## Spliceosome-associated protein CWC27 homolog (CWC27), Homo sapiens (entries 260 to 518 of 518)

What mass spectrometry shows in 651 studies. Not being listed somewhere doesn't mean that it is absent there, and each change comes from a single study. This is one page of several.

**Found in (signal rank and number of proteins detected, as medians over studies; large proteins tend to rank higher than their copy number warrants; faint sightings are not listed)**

* fibroblasts — rank 3400 of 7000 (4 studies, 2700 to 4500)
* Caco-2 cells — rank 2700 of 4500 (3 studies, 2500 to 2900)
* prostate cancer cells — rank 3700 of 8400 (2 studies, 2500 to 4900)
* HPAC cells — rank 3200 of 6100 (1 study)
* Panc 10.05 cells — rank 3000 of 5500 (1 study)
* A549 cells — rank 3400 of 7100 (16 studies, middle half 2700 to 4000)
* HepAD38 cells — rank 2700 of 4400 (1 study)
* dermal microvascular endothelial cells — rank 3300 of 6700 (2 studies, 2200 to 4400)
* A549 cells (Homo sapiens with Severe acute respiratory syndrome coronavirus 2) — rank 3200 of 6000 (2 studies, 2300 to 4000)
* LS180 cells — rank 4300 of 11000 (1 study)
* colorectal cancer organoids — rank 3300 of 6300 (2 studies, 2600 to 4000)
* frontal cortex — rank 2500 of 3700 (1 study)
* medulloblastoma — rank 3600 of 7700 (2 studies, 2900 to 4300)
* blastocyst — rank 3100 of 5800 (1 study)
* SK-MEL-28 cells — rank 4300 of 11000 (1 study)
* QBI-293 cells — rank 3400 of 7000 (1 study)
* pericytes — rank 3300 of 6500 (1 study)
* kidney tubular epithelial cells — rank 4000 of 9200 (1 study)
* Huh7 cells (Homo sapiens with SARS coronavirus) — rank 3300 of 6500 (1 study)
* U-87 MG cells — rank 3700 of 7900 (2 studies, 2900 to 4400)
* JJN-3 cells — rank 3800 of 8400 (1 study)
* brain organoids (Homo sapiens with Oropouche virus) — rank 3000 of 5200 (1 study)
* umbilical vein endothelial cells — rank 3400 of 6700 (1 study)
* SCC13 cells — rank 2800 of 4400 (1 study)
* JeKo-1 cells — rank 3100 of 5500 (1 study)
* A-498 cells — rank 3600 of 7400 (1 study)
* HFFF2 cells (Homo sapiens with Human betaherpesvirus 5) — rank 3500 of 6800 (1 study)
* Calu-3 cells — rank 3600 of 7400 (2 studies, 3200 to 4100)
* A431 cells — rank 3700 of 7900 (3 studies, 2900 to 4700)
* gastric cancer cell lines — rank 3600 of 7500 (1 study)
* SNU-C5 cells (Homo sapiens with Escherichia coli) — rank 4000 of 9100 (1 study)
* Ewing sarcoma xenograft tumors (Homo sapiens with Mus musculus) — rank 3200 of 5600 (1 study)
* T cells — rank 2700 of 4000 (3 studies, 2400 to 2800)
* NCI-H929 cells — rank 3900 of 8500 (1 study)
* DKFZ-BT40 cells — rank 3200 of 5600 (1 study)
* MCF10A cells — rank 3600 of 7200 (5 studies, 3100 to 4700)
* SNU-C5 cells — rank 3800 of 8000 (1 study)
* cervical squamous cell carcinoma cells — rank 3400 of 6300 (1 study)
* HPAF-II cells — rank 3000 of 4900 (1 study)
* induced hepatocytes — rank 3300 of 5900 (1 study)
* SKOV3-IP1 cells — rank 3400 of 6300 (1 study)
* OVCAR-3 cells — rank 4000 of 8700 (2 studies, 3700 to 4400)
* iPSC-derived endothelial cells — rank 3600 of 6700 (1 study)
* KMS-34 cells — rank 3000 of 4700 (1 study)
* A549-ACE2 cells (Homo sapiens with Severe acute respiratory syndrome-related coronavirus) — rank 3300 of 5700 (1 study)
* SK-N-SH cells (Homo sapiens with Severe acute respiratory syndrome coronavirus 2) — rank 3000 of 4600 (1 study)
* OECM-1 cells — rank 3600 of 6700 (1 study)
* pancreatic stellate cells — rank 2900 of 4200 (1 study)
* OV231 cells — rank 3700 of 7200 (1 study)
* iPSC-derived dopaminergic neurons — rank 4100 of 8800 (1 study)
* MDA-MB-468 cells — rank 3600 of 6700 (3 studies, 3600 to 5200)
* pluripotent stem cell-derived neurons — rank 2800 of 4100 (1 study)
* DKFZ-BT66 cells — rank 3400 of 5700 (1 study)
* testis — rank 3400 of 5700 (1 study)
* A673 cells — rank 3400 of 5900 (2 studies, 2800 to 4100)
* VCaP cells — rank 3800 of 7100 (1 study)
* keratinocytes — rank 2900 of 4200 (1 study)
* SK-BR-3 cells — rank 3400 of 5700 (2 studies, 3000 to 3800)
* brain endothelial cells — rank 4200 of 8500 (1 study)
* aortic endothelial cells — rank 4200 of 8600 (1 study)
* A549-ACE2 cells (Homo sapiens with Severe acute respiratory syndrome coronavirus 2) — rank 3400 of 5700 (3 studies, 2400 to 3700)
* BT-474 cells — rank 3500 of 5800 (4 studies, 2300 to 4400)
* THP-1 cells (Homo sapiens with Semliki Forest virus) — rank 3200 of 4900 (1 study)
* SK-N-BE(2)-C cells — rank 3100 of 4700 (1 study)
* colon organoids — rank 4000 of 7500 (1 study)
* tumor pericytes — rank 3400 of 5600 (1 study)
* osteoblasts — rank 3900 of 7100 (1 study)
* T24 cells — rank 4100 of 7700 (2 studies, 4000 to 4100)
* HUVEC — rank 4200 of 8500 (3 studies, 3300 to 4600)
* iPSC-derived midbrain progenitor cells — rank 3800 of 6700 (1 study)
* skin tumor — rank 3700 of 6500 (1 study)
* bronchial epithelial cells (Homo sapiens with Severe acute respiratory syndrome coronavirus 2) — rank 3400 of 5400 (1 study)
* T47D cells — rank 3500 of 5700 (4 studies, 2100 to 3800)
* midbrain organoids — rank 3700 of 6300 (1 study)
* MelJuSo cells — rank 3800 of 6700 (1 study)
* SK-N-BE(2) cells (Homo sapiens with Human alphaherpesvirus 3) — rank 3500 of 5600 (1 study)
* kidney endothelial cells — rank 4300 of 8500 (1 study)
* A549-ACE2 cells — rank 3500 of 5700 (3 studies, 2500 to 3600)
* cancer cell lines — rank 3900 of 6900 (2 studies, 3000 to 4900)
* Capan-2 cells — rank 3300 of 4900 (1 study)
* dermal fibroblasts — rank 4000 of 7200 (2 studies, 3600 to 4400)
* medulloblastoma tumor — rank 4300 of 8300 (1 study)
* HPNE cells — rank 3300 of 4900 (1 study)
* lung — rank 4700 of 9800 (2 studies, 4600 to 4800)
* 2-cell embryo — rank 3700 of 6100 (1 study)
* LPS141 cells — rank 3900 of 6600 (1 study)
* HEK293T cells (Homo sapiens with Severe acute respiratory syndrome coronavirus 2) — rank 3500 of 5200 (1 study)
* RCC4 cells — rank 3800 of 6300 (1 study)
* DU145 cells — rank 3800 of 6200 (2 studies, 3500 to 4100)
* NCI-H660 cells — rank 4700 of 9500 (1 study)
* CD4+CCR6+ T cells — rank 3400 of 5000 (1 study)
* Hep3B2.1-7 cells — rank 3900 of 6600 (1 study)
* LS174T cells — rank 3700 of 6000 (1 study)
* SNU-423 cells — rank 3900 of 6600 (1 study)
* esophagus — rank 3800 of 6000 (1 study)
* memory T cells — rank 3600 of 5500 (1 study)
* bronchial epithelial cells — rank 3600 of 5500 (1 study)
* BJ-5ta cells — rank 3900 of 6400 (1 study)
* THP-1 macrophages — rank 3900 of 6300 (2 studies, 3100 to 4700)
* iPSC-derived cortical neurons — rank 3600 of 5500 (2 studies, 2900 to 4300)
* induced neurons — rank 4400 of 7800 (2 studies, 3200 to 5500)
* cancer-associated fibroblasts — rank 3900 of 6400 (1 study)
* iPSC-derived astrocytes — rank 4100 of 6900 (2 studies, 4000 to 4300)
* foreskin fibroblasts — rank 4200 of 7200 (1 study)
* articular chondrocytes — rank 4300 of 7200 (1 study)
* HFFF2 cells — rank 4100 of 6700 (1 study)
* lung endothelial cells — rank 4700 of 8500 (1 study)
* low-grade serous ovarian carcinoma cell lines — rank 3800 of 5500 (1 study)
* HCCLM3 cells — rank 3900 of 5800 (1 study)
* differentiated neural progenitor cells — rank 4000 of 5900 (1 study)
* enteroids — rank 4100 of 6300 (1 study)
* iPSC-derived retinal pigment epithelium — rank 4500 of 7600 (1 study)
* LS1034 cells — rank 4600 of 7900 (1 study)
* prefrontal cortex — rank 4900 of 8500 (1 study)
* KM12C cells — rank 4300 of 6800 (1 study)
* proximal tubular epithelial cells — rank 4200 of 6400 (1 study)
* skin organoid epidermis — rank 4400 of 7100 (1 study)
* melanoma cells — rank 4600 of 7400 (1 study)
* liver endothelial cells — rank 4900 of 8400 (1 study)
* D283 Med cells — rank 5200 of 9600 (1 study)
* LNCaP AI cells — rank 4400 of 6700 (1 study)
* cardiac endothelial cells — rank 5000 of 8400 (1 study)
* retinal pigment epithelium — rank 4600 of 7100 (1 study)
* breast — rank 4400 of 6600 (2 studies, 3800 to 5000)
* cortical organoids — rank 4200 of 6100 (1 study)
* placenta barrier model — rank 4600 of 7200 (1 study)
* tumor — rank 4300 of 6200 (1 study)
* SaOS-2 cells — rank 4600 of 7000 (1 study)
* CD8+ CAR-T cells — rank 4400 of 6400 (1 study)
* transplanted colon organoids — rank 4500 of 6700 (1 study)
* iPSC-derived microglia — rank 4500 of 6500 (1 study)
* LNCaP cells — rank 4500 of 6600 (3 studies, 3600 to 4700)
* valve interstitial cells — rank 4900 of 7600 (1 study)
* Huh7 cells (Homo sapiens with MERS coronavirus) — rank 4700 of 6900 (1 study)
* blood outgrowth endothelial cells — rank 5200 of 8300 (1 study)
* THP-1 macrophages (Homo sapiens with Vaccinia virus) — rank 4900 of 7200 (1 study)
* synovial membrane — rank 4800 of 7000 (1 study)
* microglia — rank 4900 of 7200 (1 study)
* BE(2)-C cells — rank 5000 of 7400 (1 study)
* colorectal tumor — rank 5900 of 10000 (1 study)
* ovarian tumor — rank 6000 of 8900 (1 study)

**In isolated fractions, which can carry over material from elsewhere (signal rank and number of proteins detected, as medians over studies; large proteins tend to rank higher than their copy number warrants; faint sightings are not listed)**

* HCT116 cells, nucleus — rank 540 of 2300 (1 study)
* SU-DHL-5 cells, chromatin — rank 750 of 3400 (1 study)
* naive pluripotent stem cells, chromatin — rank 1300 of 5600 (1 study)

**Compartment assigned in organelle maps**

* nucleus — NCI-H1568 cells, NCI-H1975 cells, NCI-H2009 cells, NCI-H727 cells, Flp-In 293 cells, HEK293 cells, SGBS preadipocytes
* cytosol (UniProt gives nucleus) — U2OS cells, SGBS adipocytes, A549 cells
* nucleosol — HCC827 cells, MCF7 cells, NCI-H322 cells

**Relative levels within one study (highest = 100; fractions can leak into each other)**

* haematopoietic and lymphoid cancer cell lines 100, autonomic ganglia cancer cell lines 79, upper aerodigestive tract cancer cell lines 58, large intestine cancer cell lines 58, down to biliary tract cancer cell lines 32
* embryoid bodies 100, induced pluripotent stem cells 84, foreskin fibroblasts 41
* PL-21 cells 100, THP-1 cells 100, OCI-AML2 cells 97, OCI-AML3 cells 88, down to HL-60 cells 35
* RPMI-7951 cells 100, SH-4 cells 69, SK-MEL-1 cells 67, A375 cells 67, down to SK-MEL-3 cells 43
* induced pluripotent stem cells 100, HUVEC 44, iPSC-derived endothelial cells 36
* HLE cells 100, HLF cells 77, HuH-1 cells 63, SNU-387 cells 62, down to PLC/PRF/5 cells 40
* Jurkat cells 100, K562 cells 84, SK-MEL-147 cells 76, NCI-H2030 cells 72, down to SK-MEL-2 cells 36
* PANC-1 cells 100, SW1990 cells 94, MIA PaCa-2 cells 76, Panc 10.05 cells 56, down to AsPC-1 cells 54
* HLE cells 100, PH5CH-LTm cells 85, PH5CM-LTb1 cells 81, HLF cells 76, down to PLC/PRF/5 cells 40
* fractions of neural stem cells: nucleus 100, whole 52, cytosol 46
* NOMO-1 cells 100, K562 cells 73, MOLM-16 cells 47
* fractions of HEK293T cells: whole 100, microsomes 83, REEP5-positive ER membrane vesicles 57
* fractions of HEK293T cells: whole 100, microsomes 91, SEC61b-positive ER membrane vesicles 31

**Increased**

* primary B cells isolated from human peripheral blood and cultured; EBV infection (7 days) vs uninfected: 1.3× (n=3)
* crude chromatin fraction of human HEK293 cells; heat shock vs control: 1.8× (n=3)
* human induced pluripotent stem cells 201B7 vs human dermal fibroblasts HDF1388 in culture; iPSC 201B7 vs parental dermal fibroblasts: 3.4× (n=3)
* human Ff-I01 iPSCs differentiated into hepatocyte-like cells in 2D culture; day 4 of differentiation vs day 0 iPSCs: 1.8× (n=2)
* human K562 cells; 10-fold excess cysteine vs complete medium (24 h): 1.5× (n=4)
* primary human myotubes differentiated in culture from skeletal muscle myoblasts in serum-free medium; IGF1 supplementation vs none, day 5 of differentiation: 1.6× (n=4)
* primary human myotubes differentiated in culture from skeletal muscle myoblasts in serum-free medium; day 10 vs day 1 of differentiation, without IGF1: 2.7× (n=4)
* primary human myotubes differentiated in culture from skeletal muscle myoblasts in serum-free medium; day 10 vs day 1 of differentiation, with IGF1: 2.7× (n=4)
* human SW620 colorectal adenocarcinoma cells vs human SW480 colorectal adenocarcinoma cells; SW620 vs SW480 cells: 1.3× (n=3)
* culture supernatant of human THP-1 cells; TNF plus cycloheximide (24 h) vs before treatment: quantified only in 24 h (n=4)

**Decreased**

* human 1BR3-hTERT immortalized fibroblasts; 6 Gy irradiation (48 h) vs untreated, in PBRM1 knockout cells: 1.4× (n=2)
* human A1847 ovarian cancer cells; dBET6-resistant vs parental: 1.7× (n=4)
* human A549 lung adenocarcinoma cells; bleomycin (60 ug/mL, 72 h) vs DMSO control: 1.6× (n=5)
* human ASC/TERT1 adipose-derived mesenchymal stem cells carrying an empty vector; osteogenic induction for 14 days vs growth medium (day 0), mock control cells: 1.9× (n=3)
* human ASC/TERT1 adipose-derived mesenchymal stem cells carrying a control shRNA vector; osteogenic induction for 14 days vs growth medium (day 0), control shRNA cells: 1.7× (n=3)
* human cerebral organoids derived from stem cells; day 25 vs day 0 of differentiation: 1.3× (n=4)
* human cerebral organoids derived from stem cells; day 70 vs day 0 of differentiation: 1.8× (n=4)
* human cerebral organoids derived from stem cells; day 120 vs day 0 of differentiation: 1.8× (n=4)
* human CHLA-25 Ewing sarcoma cells with doxycycline-inducible EWSR1-ERG shRNA; doxycycline-induced EWSR1-ERG knockdown vs untreated: 1.7× (n=3)
* primary human coronary artery endothelial cells cultured for 7 days; 1% O2 vs 20% O2 for 7 days: 1.6× (n=5)
* 10-week cortical organoids differentiated from human induced pluripotent stem cells vs human induced pluripotent stem cells (UCLiOO017-A-1 line); cortical organoids (IDMA medium) vs undifferentiated iPSCs: 8.1× (n=3)
* human EW-1 Ewing sarcoma cells with doxycycline-inducible EWSR1-FLI1 shRNA; doxycycline-induced EWSR1-FLI1 knockdown vs untreated: 1.6× (n=3)
* human HCT116 colorectal cancer cells; CSC-enriched spheroids in serum-free 3D culture vs adherent parental cells in serum-containing medium: 4× (n=3)
* human HEK293T cells; cysteine-free medium vs complete medium (24 h): 1.6× (n=4)
* human imBMEP-A immortalized bone marrow erythroid progenitor cells; day 7 vs day 0 of differentiation: 2.3× (n=8)
* NP-40-soluble fraction of human IMR90 lung fibroblasts; replicative senescent vs proliferative, both ATP-supplemented: 1.5× (n=4)
* proliferative early-passage human IMR90 lung fibroblasts; Inflachromene (5 days) vs untreated: 1.9× (n=3)
* induced hepatocytes differentiated from human iPSCs in culture vs human induced pluripotent stem cells; induced hepatocytes vs iPSCs, both control: 2.7× (n=5)
* H9 human embryonic stem cells differentiating into induced neurons by NGN2 induction; day 8 vs day 0 of neuronal differentiation: 1.3× (n=2)
* H9 human embryonic stem cells differentiating into induced neurons by NGN2 induction; day 10 vs day 0 of neuronal differentiation: 1.4× (n=2)
* H9 human embryonic stem cells differentiating into induced neurons by NGN2 induction; day 12 vs day 0 of neuronal differentiation: 1.6× (n=2)
* human iPSC-derived NGN2-induced glial-free excitatory neurons (igNeurons) differentiated from iPSCs; 9 days of differentiation vs undifferentiated iPSCs: 4.7× (n=3)
* human iPSC-derived NGN2-induced glial-free excitatory neurons (igNeurons) differentiated from iPSCs; day 40 neurons vs undifferentiated iPSCs: 16× (n=3)
* human iPSC-derived cells carrying doxycycline-inducible NGN2, cultured feeder-free; day 7 of neuronal induction vs undifferentiated iPSCs: 3.2× (n=3)
* human iPSC-derived cells carrying doxycycline-inducible NGN2, cultured feeder-free; day 14 of neuronal induction vs undifferentiated iPSCs: 2.9× (n=3)
* human iPSC-derived cardiomyocytes; day 60 vs day 5 of maturation, cTnC D65A mutant: 5× (n=3)
* human iPSC-derived endothelial cells vs human induced pluripotent stem cells; iPSC-derived endothelial cells (day 21) vs undifferentiated iPSCs: 2.5× (n=3)
* human induced pluripotent stem cells differentiated into keratinocytes in culture; day 17 of differentiation vs day 0: 2.6× (n=5)
* human KOLF2.1J iPSCs differentiated into neurons in culture; day 3 of neuronal differentiation vs undifferentiated iPSCs: 1.5× (n=5)
* human KOLF2.1J iPSCs differentiated into neurons in culture; day 7 of neuronal differentiation vs undifferentiated iPSCs: 4.4× (n=5)
* human KOLF2.1J iPSCs differentiated into neurons in culture; day 10 of neuronal differentiation vs undifferentiated iPSCs: 5.5× (n=5)
* human KOLF2.1J iPSCs differentiated into neurons in culture; day 14 of neuronal differentiation vs undifferentiated iPSCs: 5.5× (n=5); this study has 2 more such comparisons
* human NGN3-inducible iPSC-derived neurons (NGN3m line) differentiated in culture; day 3 vs day 0 of doxycycline-induced NGN3 differentiation: 1.6× (n=3)
* human NGN3-inducible iPSC-derived neurons (NGN3m line) differentiated in culture; day 5 vs day 0 of doxycycline-induced NGN3 differentiation: 1.9× (n=3)
* human Ff-I01 iPSCs differentiated into hepatocyte-like cells in 2D culture; day 11 of differentiation vs day 0 iPSCs: 1.7× (n=3)
* human Ff-I01 iPSCs differentiated into hepatocyte-like cells in 2D culture; day 13 of differentiation vs day 0 iPSCs: 3× (n=3)
* human Ff-I01 iPSCs differentiated into hepatocyte-like cells in 2D culture; day 17 of differentiation vs day 0 iPSCs: 4.8× (n=2)
* human Ff-I01 iPSCs differentiated into hepatocyte-like cells in 2D culture; day 21 of differentiation vs day 0 iPSCs: 5.1× (n=3)
* NP-40-soluble proteins of human K562 cells; heat shock (0 h recovery) vs mock shock: 1.6× (n=3)
* NP-40-soluble proteins of human K562 cells; heat shock (1 h recovery) vs mock shock: 1.4× (n=3)
* NP-40-soluble proteins of human K562 cells; heat shock (2 h recovery) vs mock shock: 1.4× (n=3)
* human LNCaP prostate cancer cells vs human RWPE-1 benign prostate epithelial cells; LNCaP prostate cancer cells vs benign RWPE-1 cells, both in MEM: 2.3× (n=3)
* human MDA-MB-231 breast cancer cells; palbociclib (7 days) vs DMSO, in serum-containing medium: 2.4× (n=2)
* human MDA-MB-231 breast cancer cells; palbociclib (7 days) vs DMSO, serum-free medium for the last 24 h: 2.2× (n=3)
* human MDA-MB-231 breast cancer cells; wild-type CXCR4 overexpression vs control: 3.5× (n=3)
* human MP41 uveal melanoma cells expressing Cas9 with a doxycycline-inducible CDS2 sgRNA; doxycycline-induced CDS2 knockout vs DMSO vehicle: 1.4× (n=3)
* human OMM2.5 uveal melanoma cells expressing Cas9 with a doxycycline-inducible CDS2 sgRNA; doxycycline-induced CDS2 knockout vs DMSO vehicle: 1.4× (n=3)
* human PC3 prostate cancer cells vs human RWPE-1 benign prostate epithelial cells; PC3 prostate cancer cells vs benign RWPE-1 cells, both in MEM: 2.2× (n=3)
* human RD-ES Ewing sarcoma cells with doxycycline-inducible EWSR1-FLI1 shRNA; doxycycline-induced EWSR1-FLI1 knockdown vs untreated: 1.8× (n=3)
* human ReNcell neural stem cells differentiated into neurons; day 8 vs day 0 of neuronal induction, 2D culture: 1.5× (n=2)
* human ReNcell neural stem cells differentiated into neurons; day 18 vs day 0 of neuronal induction, 2D culture: 1.6× (n=2)
* human RPE1 cells arrested in G1 with palbociclib; palbociclib 6 days vs 2 days: 1.9× (n=3)
* human SEM B-cell acute lymphoblastic leukemia cells carrying an auxin-inducible degron on CTCF; CTCF degradation by IAA (24 h) vs untreated: 1.4× (n=3)
* human SEM B-cell acute lymphoblastic leukemia cells carrying an auxin-inducible degron on CTCF; CTCF degradation by IAA (48 h) vs untreated: 1.7× (n=3)
* human SH-SY5Y neuroblastoma cells; retinoic acid (7 days) vs vehicle: quantified only in vehicle 7 d (n=3)
* human SH-SY5Y neuroblastoma cells; differentiated vs undifferentiated, wild type: 1.5× (n=3)
* human SH-SY5Y neuroblastoma cells; retinoic acid in 3% FBS for 6 days vs undifferentiated: 1.5× (n=3)
* human THP-1 leukemia cells; ERAP1 inhibitor compound 3 (10 µM, 6 days) vs DMSO control: 2.2× (n=3)
* PMA-differentiated human THP-1 macrophages vs human THP-1 cells; PMA-differentiated M0 macrophages vs undifferentiated THP-1 monocytes: 2.5× (n=3)
* human WI-38 fibroblast cells; aging vs control: 2.6×

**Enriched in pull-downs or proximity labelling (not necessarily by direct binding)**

* chromatin immunoprecipitates from doxycycline-induced human H9-TCF7L1 embryonic stem cells; anti-FLAG (FLAG-TCF7L1) pull-down vs IgG control: 7.4× (n=3)
* anti-IGF2BP3 or control IgG immunoprecipitates from human HCT116 cells; anti-IGF2BP3 pull-down vs control IgG, tunicamycin: quantified only in IGF2BP3 tunicamycin (n=3)
* streptavidin pull-downs of biotinylated proteins from human HEK293 cells expressing BioID2 fusions; nsp1-BioID2 pull-down vs BioID2-HA control pull-down: quantified only in nsp1-BioID2 (n=2)
* proximity-labelled proteins in human Flp-In T-REx 293 UPF3B knockout cells; TurboID-UPF3B wild type vs TurboID control: quantified only in UPF3B wild type (n=3)
* streptavidin pull-downs of biotinylated proteins from human HEK293 Flp-In T-REx cells expressing FLAG-TurboID constructs; full-length RNPS1-TurboID vs NLS-TurboID control: quantified only in RNPS1 full-length (n=4)
* streptavidin pull-downs of biotinylated proteins from human HEK293 Flp-In T-REx cells expressing Myc-UltraID constructs; full-length RNPS1-UltraID vs NLS-UltraID control: quantified only in RNPS1 full-length (n=4)
* Strep-Tactin pull-downs from human HEK293T cell lysate; H1.2 pull-down vs empty beads: 22× (n=3)
* NME1 pull-downs from human HEK293T cell lysate; oligo-pS94-NME1 bait vs pS94-NME1 bait: quantified only in oligo-pS94-NME1 (n=4, technical repeats)
* NME1 pull-downs from human HEK293T cell lysate; oligo-pS94-NME1 bait vs unphosphorylated NME1 bait: quantified only in oligo-pS94-NME1 (n=4, technical repeats)
* anti-FLAG pull-downs from human HEK293T cells; RPL28-9xFLAG pull-down vs parental HEK293T pull-down: 2.1× (n=4)
* His6-tagged bait pull-downs on m-IMAC columns from human MCF-7 cell lysate; His6-Max pull-down vs His6-GFP control pull-down: 3.3× (n=3, technical repeats)
* streptavidin pull-downs of biotinylated proteins from human MRC-5/hTERT lung fibroblasts expressing TurboID fusions; IRF9-TurboID vs TurboID-GFP, both with IFN-α2 for 120 min: 18× (n=3)
* streptavidin pull-downs from human U2OS Flp-In T-REx cells expressing TurboID fusions, induced with tetracycline for 24 h; TurboID-TAp53β pull-down vs TurboID alone: 5.5× (n=3)
* streptavidin pull-downs from human U2OS Flp-In T-REx cells expressing TurboID fusions, induced with tetracycline for 24 h; TurboID-Δ133p53α pull-down vs TurboID alone: 4.1× (n=3)
* streptavidin pull-downs from human U2OS Flp-In T-REx cells expressing TurboID fusions, induced with tetracycline for 24 h; TurboID-Δ133p53β pull-down vs TurboID alone: 2.9× (n=3)
* streptavidin pull-downs from human U2OS Flp-In T-REx cells expressing TurboID fusions, induced with tetracycline for 24 h; TurboID-Δ40p53α pull-down vs TurboID alone: 7× (n=3)

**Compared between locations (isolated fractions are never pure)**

* Homo sapiens; blood outgrowth endothelial cells vs umbilical vein endothelial cells, both untreated: 1.6× lower (n=3)
* Homo sapiens; fibroblasts vs iPSCs: 2× lower (n=3)
* Homo sapiens; foreskin fibroblasts vs H9 embryonic stem cells: 1.6× lower (n=3)
* Homo sapiens HEK293F cells; nuclear fraction vs cytoplasmic fraction: 3.1× higher (n=4)
* Homo sapiens; HLE cells vs PH5CH hepatocytes: 1.6× higher (n=3)
* Homo sapiens; HUVECs vs iPSCs: 2.2× lower (n=3)
* human neural stem cells; nucleus vs whole cell input: 1.9× higher (n=4)
* human neural stem cells; nucleus vs cytosol: 2.2× higher (n=4)
* Homo sapiens; RKO cells vs iPSCs: 1.6× lower (n=3)

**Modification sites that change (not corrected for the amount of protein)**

* K192 acetylation (Q6UX04): human HAP1 cells; MS-275 (3 µM, 24 h) vs untreated: 1.3× lower (n=3)
* S231 phosphorylation (Q6UX04): human BL-2 Burkitt lymphoma cells; 30 min anti-IgM stimulation vs unstimulated, both with DMSO solvent: 1.6× lower (n=2)
* S313 phosphorylation (Q6UX04): human PANC-1 pancreatic carcinoma cells; vvDD-IL2 vaccinia virus infection vs mock: 1.4× higher (n=4)
* Y272 phosphorylation (Q6UX04): human BL-2 Burkitt lymphoma cells; 30 min anti-IgM stimulation vs unstimulated, both with DMSO solvent: 2.4× higher (n=2)